Neurospora crassa Small ribosomal subunit protein uS17m (mrps17)

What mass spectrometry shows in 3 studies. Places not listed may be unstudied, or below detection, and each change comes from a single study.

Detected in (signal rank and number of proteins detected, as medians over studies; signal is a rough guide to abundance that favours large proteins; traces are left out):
• mycelium: no. 1400 of 3600 (1 study)
• cultured cells: no. 1400 of 3200 (2 studies, 1300 to 1400)
• conidia: no. 2300 of 3600 (1 study)